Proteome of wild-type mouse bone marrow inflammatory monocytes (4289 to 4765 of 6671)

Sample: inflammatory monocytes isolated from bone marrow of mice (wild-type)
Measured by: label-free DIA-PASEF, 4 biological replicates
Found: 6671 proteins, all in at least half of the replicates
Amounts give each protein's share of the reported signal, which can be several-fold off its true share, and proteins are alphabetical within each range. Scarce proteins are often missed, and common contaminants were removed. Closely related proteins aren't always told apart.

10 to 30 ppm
8030462N17Rik
Aamdc
Abca7
Abcc1
Abitram
Abraxas2
Acp2
Acsf3
Alkbh7
Ambra1
Angpt1
Ankrd11
Ankrd52
Apip
Aplp2
Apoo
Arf4
Arfgef1
Arih2
Arl8b
Atp6v0a2
Atr
Atrip
Auh
Axin1
Bag5
Baz2b
Bcas3
Bckdk
Bcl6
Bclaf3
Bcs1l
Becn1
Blm
Borcs6
Bpnt2
Bsg
Bud13
Ca1
Cactin
Cacul1
Capn15
Cars2
Casd1
Casp9
Ccdc117
Cd34
Cd37
Cdc26
Cdca5
Cdyl
Ceacam1
Cenpm
Cenpp
Cep152
Cep85
Chd1
Chek1
Chmp6
Chsy1
Cisd2
Ckap2l
Ckb
Clec10a
Clec2g
Clec5a
Clptm1l
Cmc1
Cnnm4
Cnot4
Cnot6l
COA4
Coa8
Cog4
Cog7
Commd6
Commd8
Coq9
Cox20
Creb1
Cript
Crot
Cry1/Cry2
Csgalnact2
Ctbp2
Ctbs
Cuedc2
Cwf19l2
Cyfip2
Daxx
Dcaf11
Dcun1d2
Ddx11
Ddx27
Ddx31
Dennd4a
Dennd5a
Dffb
Dhrs11
Dip2b
Dlgap5
Dohh
Drosha
Dstyk
Dus2
Dus4l
Dxo
Dynlrb1
Eif2b2
Eif4ebp2
Elp3
Elp5
Emg1
Engase
Ensa
Epg5
Epsti1
Ercc2
Erich1
Exoc3
Fabp3
Faf2
Fam117a
Fam234a
Fcgrt
Fez2
Fgd4
Fhl1
Foxm1
Fra10ac1
Fyco1
Fyn
Fyttd1
Gab2
Galc
Gamt
Gatd3
Gcat
Gdi1
Gen1
Gga2
Gga3
Gid4
Gm21985
Gm29094
Gmfb
Gmnn
Gna11
Gpatch11
Grwd1
Gsk3a
Gtf3c3
Gtpbp3
Gys1
H2-DMb1
H2-M3
Hacl1
Haus2
Haus3
Haus4
Haus8
Hbs1l
Hdhd2
Herpud2
Hibadh
Hps6
Hras
Hscb
Hsf1
Hspa2
Hvcn1
Idua
Ifi203
Ikbke
Ikbkg
Il10rb
Ing1
Ino80b
Inpp5f
Inppl1
Ipo13
Irgm1
Isca2
Itgb5
Itih4
Itpr2
Junb
Kansl1
Kidins220
Kif14
Kif18b
Kif22
Klf16
Knl1
Ktn1
Kyat1
Larp4b
Lilra6
Lnpk
Lrrc40
Lrrc57
Lrrc8a
Lrrc8c
LRWD1
Lsm8
Ltbp1
Ltv1
Ly6g6f
Lyset
Mad1l1
Map4k2
Mapk7
Mapkap1
Mast3
Mbnl1
Mcee
Mcub
Mdp1
Mecp2
Mecr
Med13
Med20
Med25
Met
Mettl1
Mettl17
Mettl6
Mfn2
Mib2
Mid1ip1
Minpp1
Mlh1
Mlycd
Mmab
Mphosph10
Mpp7
Mrpl27
Mrpl49
Mrps18b
Mrps24
Ms4a4c
Mtarc2
Muc13
Naa20
Naa30
Naa35
Nacc1
Naip2
Ndufa11
Ndufs5
Nek1
Neu1
Nfatc2ip
Nfkb2
Nfrkb
Ngly1
Nle1
Noa1
Npat
Nr3c1
Nrde2
Nsa2
Nsmce2
Nsrp1
Nsun6
Ntan1
Nudt16
Nup85
Nusap1
Odr4
Orai1
Orc1
Osbpl7
Pafah1b2
Papola
Parp9
Paxip1
Pbxip1
Pc
Pcyt1a
Pdhx
Pdk1
Pecam1
Pex11b
Pex19
Pfdn4
Phc2
Phka2
Phyh
Pi16
Pi4kb
Pign
Pik3r2
Pik3r5
Pikfyve
Pin1
Pisd
Pknox1
Plekhm1
Plxdc1
Pnisr
Pola2
Polr1f
Polr2l
Polr3k
Ppfibp2
Ppil3
Ppip5k2
Ppp1r2
Ppp1r35
Ppp2r3c
Ppp6r2
Prkar2a
Prkca
Prkcb
Prpf39
Psmb9
Ptcd2
Pter
Ptgr2
Pwp2
Q6PIU9, Uncharacterized protein FLJ45252 homolog
Qpctl
Qtrt2
R3hcc1l
Rab11a
Rab11fip1
Rab5a
Rabep2
Rabggtb
Rabl6
Rad51
Rai1
Rala
Rangrf
Rasal3
Rasgrp4
Rassf5
Rbms1
Rcan3
Resf1
Retnlg
Rexo2
Rfx1
Rgp1
Ring1
Riok3
Rmnd5a
Rnf123
Rpa3
Rps6kb2
Rsl1
Rufy3
Rwdd1
Rxra
Rybp
S100a8
Sap30l
Saraf
Sass6
Sco1
Selenoo
Sema4d
Serpina1a/Serpina1c
Serpina1d
Setdb1
Sh2d3c
Sh3gl1
Shcbp1
Sigirr
Sirt6
Slc12a9
Slc2a6
Slc35c1
Slc38a1
Slfn1
Smim12
Smim29
Sms
Snx8
Spast
Spc25
Spin1
Spout1
Sptb
Sra1
St7
Steap3
Stim2
Stxbp5
Tada1
Taf1
Taf4
Taf9
Tarbp1
Tatdn1
Tbc1d2
Tbc1d25
Tbl3
Terf1
Tex264
Tgtp2/Tgtp1
Them6
Thg1l
Tifab
Tigar
Timm17b
Timmdc1
Tle4
Tlr8
Tmem109
Tmem11
Tmem209
Tmem259
Tmem30a
Tmx2
Tnrc6a
Tns1
Tor1aip2
Traf5
Trappc11
Trim21
Trim56
Trip10
Tsc1
Tspan14
Ttc19
Ttc33
Ttf1
Ttk
Tubgcp4
Tut1
Uap1
Ubap2
Ubash3b
Ubl3
Ubn2
Uckl1
Upf2
Urb1
Urb2
Uri1
Usb1
Usp33
Utp15
Utp18
Utp4
Uxt
Vamp4
Vcpkmt
Vgll4
Vps50
Wdfy3
Wdr24
Wdr73
Xaf1
Xrcc6
Yif1b
Zbtb11
Zcchc2
Zfp217
Zfp36
Zfp62
Zfp729b
Zfx
Zfyve26
Zmiz2
Zmym2
Zmynd11
Znf319
Znf511
Znf524
Znf608
Znf629
Znrf2
Zrsr2
Zscan26